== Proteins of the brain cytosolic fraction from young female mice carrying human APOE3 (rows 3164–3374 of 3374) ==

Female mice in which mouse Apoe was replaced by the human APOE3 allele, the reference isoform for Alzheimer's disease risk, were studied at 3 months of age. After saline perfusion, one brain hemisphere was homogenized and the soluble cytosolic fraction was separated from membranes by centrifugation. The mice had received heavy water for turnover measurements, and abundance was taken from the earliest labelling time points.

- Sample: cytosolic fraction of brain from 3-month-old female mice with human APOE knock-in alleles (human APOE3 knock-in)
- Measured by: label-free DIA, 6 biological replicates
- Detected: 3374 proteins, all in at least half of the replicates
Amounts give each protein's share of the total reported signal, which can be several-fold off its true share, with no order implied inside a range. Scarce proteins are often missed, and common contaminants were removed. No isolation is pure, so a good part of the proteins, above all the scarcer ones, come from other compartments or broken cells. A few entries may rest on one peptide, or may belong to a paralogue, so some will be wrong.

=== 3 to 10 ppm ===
- Abca13
- Abcf2
- Abl2
- Acin1
- Ag2
- Aifm1
- Anapc4
- Astn1
- Carns1
- Chga
- Cnot7
- Cnot9
- Commd5
- Coq5
- Coro6
- Custos
- Cyp2d11
- Dcaf8
- Dennd5b
- Dnajb2
- Dr1
- Dync2i2
- Dyrk1a
- Elp5
- Emc3
- Epb42
- Exoc6b
- Faim
- Flii
- Fnbp1l
- Gas7
- Gprc5b
- Hexim1
- Ikbkg
- Itgav
- Kif1b
- Mettl3
- Mon1b
- Mpp3
- Mtmr12
- Mtmr6
- Ndufa6
- Nrn1
- Osbpl9
- Patl1
- Pfdn5
- Pkn1
- Plxnb2
- Pnpla6
- Poldip3
- Ppp1r3f
- Preb
- Prpf3
- Ptma
- Ptpn9
- UPF0690 protein C1orf52 homolog (Q9CWU4)
- Rab28
- Ralb
- Rbm26
- Rell2
- Rer1
- Rpl37a
- Scarb2
- Scoc
- Sdcbp
- Sec61a1
- Serpina1e
- Skt
- Smarcd1
- Stx4
- Tmem245
- Ttc5
- Ubap2
- Vezt
- Vps13a
- Vps37a
- Vti1b
- Zranb2

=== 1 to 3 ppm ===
- Abcf3
- Adar
- Anxa4
- Arnt2
- Atp5if1
- Atxn3
- B2m
- Bag3
- C4b
- Ca5b
- Camk2n1
- Cbfb
- Cdc37l1
- Cnn1
- Commd3
- Cplx3
- Crabp1
- Cstf3
- Cuedc1
- Dab2
- Dap3
- Dcp1a
- Dop1a
- Ehd2
- Eml3
- Esyt1
- Etnk1
- Fam117b
- Fam171a2
- Fam174a
- Fbxo4
- Fmo5
- Gabpa
- Gan
- Gcc2
- Gemin5
- Git2
- Glcci1
- Gpr37l1
- Grm2
- Hax1
- Ipo13
- Irs2
- Josd2
- Leo1
- Luc7l3
- Map3k4
- Map4k5
- Mecp2
- Mindy1
- Mplkip
- Mrpl12
- Mrps21
- Mrtfa
- Nemf
- Npc1
- Nt5c1a
- Nup62
- Ig heavy chain V region MOPC 104E (P01756)
- Pars2
- Pex14
- Phactr3
- Phospho2
- Phyhd1
- Pih1d1
- Pip4p2
- Pkp4
- Plxna4
- Polr2e
- Polr2g
- Ptpn1
- Ptpn4
- UPF0235 protein C15orf40 homolog (Q9CRC3)
- Rbm7
- Ric8b
- Rmdn3
- Rnf20
- Rpl35
- Rps29
- Rrp1
- Samd14
- Seh1l
- Septin10
- Serping1
- Sh2d3c
- Sh3bp1
- Slc6a9
- Slc7a10
- Slc7a5
- Sltm
- Smndc1
- Snrnp200
- Sypl1
- Tatdn1
- Tbc1d23
- Tbr1
- Telo2
- Trmt61a
- Trmu
- Ttc3
- Ttc7b
- Tubgcp2
- Tusc3
- Ube2e3
- Ubxn4
- Usp25
- Wdr73
- Wipi1
- Wwc1
- Xpo4
- Xpo6
- Yap1
- Zmym3
- Znf428

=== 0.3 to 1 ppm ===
- Adcy8
- Aven
- Cog2
- Fuca1
- Igkc
- Igkv5-48
- Klhdc9
- Nrgn
- Ig lambda-1 chain C region (P01843)
- Pex11b
- Pex5
- Rgs20
- Sart1
- Shoc2
- Tmem175
- Wdr81
- Xrcc5

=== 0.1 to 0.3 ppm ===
- Kif3c
- Slc7a8